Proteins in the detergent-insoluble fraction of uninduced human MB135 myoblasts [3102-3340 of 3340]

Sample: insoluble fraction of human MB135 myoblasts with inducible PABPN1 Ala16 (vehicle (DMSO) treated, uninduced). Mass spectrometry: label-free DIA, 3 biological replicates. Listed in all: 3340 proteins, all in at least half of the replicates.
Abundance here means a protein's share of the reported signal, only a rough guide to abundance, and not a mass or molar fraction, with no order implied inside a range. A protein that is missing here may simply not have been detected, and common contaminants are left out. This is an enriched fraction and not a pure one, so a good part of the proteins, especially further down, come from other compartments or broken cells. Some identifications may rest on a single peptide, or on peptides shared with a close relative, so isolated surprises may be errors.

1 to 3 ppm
gene	known location
ABCC1	cell membrane and basolateral cell membrane
ADSS2	cytoplasm and mitochondrion
APP	cell membrane and membrane
ARHGAP17	membrane and cytoplasm
ARRB1	cytoplasm and nucleus
ASAP1	cytoplasm and membrane
ASNS	
ATG7	cytoplasm and preautophagosomal structure
ATP6V0A2	cell membrane and endosome membrane
ATP6V0C	cytoplasmic vesicle and clathrin-coated vesicle membrane
BRPF3	nucleus
CCDC127	
CCNT1	nucleus
CD81	cell membrane and basolateral cell membrane
CDS2	endoplasmic reticulum
CHRAC1	nucleus
CMPK1	nucleus and cytoplasm
CRK	cytoplasm and cell membrane
CTSF	lysosome
CUL2	nucleus
CUL3	nucleus and Golgi
CUX1	nucleus
CWC25	nucleus
CYTH2	cell membrane and cytoplasm
DCAKD	
DDB2	nucleus and chromosome
DEPDC7	
DGAT1	endoplasmic reticulum
DIXDC1	cell junction and focal adhesion
DNAJC10	endoplasmic reticulum
DOCK7	cell projection and axon
ELMO2	cytoplasm and cytosol
ELMOD2	
ELOA	nucleus
ENOPH1	cytoplasm and nucleus
EPS15L1	cell membrane and nucleus
FLVCR2	cell membrane and mitochondrion
FTO	nucleus and cytoplasm
GAS1	cell membrane
GBA1	lysosome
GBF1	Golgi and endoplasmic reticulum
GOLGA2	Golgi and endoplasmic reticulum
GUSB	lysosome
H6PD	endoplasmic reticulum
HEATR3	
HIF1A	cytoplasm and nucleus
HOOK3	cytoplasm and cytoskeleton
IFFO1	nucleus and nucleoplasm
ITGA6	cell membrane
KANSL3	nucleus and mitochondrion
KLHL15	nucleus
L3HYPDH	
LARP4	cytoplasm and stress granule
LNPEP	cell membrane and secreted
LRRFIP1	nucleus and cytoplasm
LTBP3	secreted and extracellular space
MAD1L1	nucleus and chromosome
MAGED1	cytoplasm and cell membrane
MARK2	cell membrane and cytoplasm
MBNL1	nucleus and cytoplasm
MERTK	cell membrane
MFSD10	nucleus and cell membrane
MGMT	nucleus
MRPL20	mitochondrion
MRPL39	mitochondrion
MRPL44	mitochondrion
MRPL45	mitochondrion
MRPS21	mitochondrion
NBAS	cytoplasm and endoplasmic reticulum
NCAPD2	nucleus and cytoplasm
NDC80	nucleus and chromosome
NDE1	cytoplasm and cytoskeleton
NEIL2	nucleus
NELFA	nucleus
NSD1	nucleus and chromosome
OIP5	nucleus and chromosome
ORC3	nucleus and chromosome
OXCT1	mitochondrion
PACSIN3	cytoplasm and cell membrane
PATZ1	nucleus
PBX1	nucleus
PC	mitochondrion
PCDHGC3	cell membrane
PDCD5	
PDE4DIP	Golgi and cytoplasm
PEF1	cytoplasm and endoplasmic reticulum
PHF11	nucleus
PHF12	nucleus
PHF19	nucleus
PHF6	nucleus and nucleolus
PHRF1	
PIEZO1	endoplasmic reticulum and cell membrane
PIMREG	nucleus and nucleolus
PIP4K2A	cell membrane and nucleus
PIP4K2B	endoplasmic reticulum and cell membrane
PLCD1	
POR	endoplasmic reticulum
PPM1F	
PRKD1	cytoplasm and cell membrane
PRPF38B	nucleus
PSRC1	cytoplasm and cytoskeleton
PXDN	secreted and extracellular space
RAB1B	cytoplasm and membrane
RAB31/RAB22A	Golgi and early endosome
RABGAP1	cytoplasm and cytosol
RBM45	cytoplasm and nucleus
RDH14	
REST	nucleus and cytoplasm
RFLNA	cytoplasm and cytoskeleton
RNF20	nucleus
RPL22L1	
RSBN1	nucleus
RTCA	nucleus and nucleoplasm
SAE1	nucleus
SELENBP1	nucleus and cytoplasm
SERPINB1	secreted and cytoplasm
SGCB	cell membrane and sarcolemma
SH3PXD2A	cytoplasm and cell projection
SIPA1	nucleus and cytoplasm
SLC12A2	basolateral cell membrane
SLC4A1AP	nucleus and cytoplasm
SNRNP27	nucleus
SNX6	early endosome and early endosome membrane
SPRYD4	
SRBD1	
STEEP1	cytoplasm and endoplasmic reticulum
STX10	Golgi
TAF8	nucleus and cytoplasm
TANC2	cell projection and dendritic spine
TBC1D2B	early endosome
TBC1D31	cytoplasm and cytoskeleton
THNSL1	
TIGD2	nucleus
TIMM21	mitochondrion
TMA16	nucleus
TPCN1	lysosome and endosome membrane
TRNT1	mitochondrion and cytoplasm
TUBGCP3	cytoplasm and cytoskeleton
UBQLN2/UBQLN1	cytoplasm and nucleus
UBR4	cytoplasm and cytoskeleton
UBR7	
UBXN1	cytoplasm
UQCC2	mitochondrion
USP3	nucleus and cytoplasm
WDR82	nucleus and chromosome
WNT5A/WNT5B	secreted and extracellular space
XRN1	cytoplasm
ZHX2	nucleus
ZMAT3	nucleus and nucleolus
ZNF277	nucleus
ZNF281	nucleus
ZNF646	nucleus

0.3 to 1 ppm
gene name	known location
AASDHPPT	cytoplasm and cytosol
ADK	nucleus and cytoplasm
ADPRS	nucleus and cytoplasm
AKT1S1	cytoplasm and cytosol
ALG5	endoplasmic reticulum
ANKRD17/ANKHD1	cytoplasm and nucleus
ATG3	cytoplasm
BAG5	
BBX	nucleus
BEND7	
BMI1	nucleus and cytoplasm
CDC42EP3	endomembrane system and cytoplasm
CDKN1A	cytoplasm and nucleus
CEP164	cytoplasm and cytoskeleton
CHID1	secreted and lysosome
CLPTM1L	endoplasmic reticulum
CROT	peroxisome
DOCK10	nucleus and cytoplasm
DPF3	nucleus
EMC10	endoplasmic reticulum and secreted
EPG5	cytoplasm and perinuclear region
ERBIN	cell junction and hemidesmosome
FNTA	
FRMD6	cytoplasm and cell membrane
GCDH	mitochondrion
GFUS	
GLT8D1	membrane
HECTD1	
ING3	nucleus
INO80B	nucleus and nucleolus
IRF2BP2/IRF2BPL	cytoplasm and nucleus
ITGA10	membrane
ITGBL1	secreted
LACTB2	mitochondrion
LPCAT4	endoplasmic reticulum
LTN1	cytoplasm and cytosol
MAP2K3	
MCCC2	mitochondrion
MED8	nucleus
MICALL2	cell membrane and cell junction
MMAB	mitochondrion
MRPS18C	mitochondrion
MRPS31	mitochondrion
MYO19	mitochondrion and cytoplasm
NCOA6	nucleus
NRP1	secreted and mitochondrion
NT5C2	cytoplasm and cytosol
OAS3	cytoplasm and nucleus
OBSL1	cytoplasm and cytoskeleton
ORC2	nucleus
OTUD6B	
PBX2	nucleus
PCYT1A	cytoplasm and cytosol
PDCD7	nucleus
PIGG	endoplasmic reticulum
PIGS	endoplasmic reticulum
PPP5C	nucleus and cytoplasm
PRPS2	
Q6ZSR9	
RAB32	mitochondrion and cytoplasmic vesicle
SAV1	nucleus and cytoplasm
SHC1	cytoplasm and cell junction
SNX8	early endosome membrane
SRR	
SRSF8	nucleus
STK38	nucleus and cytoplasm
SUPT7L	nucleus
TAF10	nucleus
TAF1C	nucleus and nucleolus
TFAP4	nucleus
TJP2	cell junction and adherens junction
TMEM120A	cell membrane and nucleus
TMEM192	lysosome and late endosome
TMEM245	membrane
TOMM7	mitochondrion
TOP3A	mitochondrion
TRAPPC2L	cytoplasm and perinuclear region
TRIP13	
TSPO	mitochondrion
TTK	
UBAC2	endoplasmic reticulum
UROD	cytoplasm and cytosol
YAF2	nucleus
ZKSCAN1	nucleus
ZNF608	

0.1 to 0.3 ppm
- CDK6
- LIN37